## TCDM_06548 (Dolichyl-P-Man:GDP-Man5GlcNAc2-PP-dolichyl alpha-1,3-mannosyltransferase) in Trypanosoma cruzi [V5BKW5]

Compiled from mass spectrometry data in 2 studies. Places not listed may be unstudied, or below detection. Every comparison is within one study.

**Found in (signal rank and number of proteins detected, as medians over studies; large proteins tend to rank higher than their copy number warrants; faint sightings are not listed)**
• cultured cells	#2000 of 3500 (2 studies, 1800 to 2100)
• cultured cells (Trypanosoma cruzi with Rattus norvegicus)	#2100 of 3100 (1 study)

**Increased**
• amastigotes vs epimastigotes, in Trypanosoma cruzi Sylvio X10 amastigotes purified from infected H9-C2 cardiomyocyte cultures vs Trypanosoma cruzi Sylvio X10 epimastigotes from axenic culture: 2.2-fold (n=4)
• cell-derived trypomastigotes vs epimastigotes, in Trypanosoma cruzi Sylvio X10 cell culture-derived trypomastigotes from infected H9-C2 cardiomyocyte cultures vs Trypanosoma cruzi Sylvio X10 epimastigotes from axenic culture: 3.8-fold (n=4)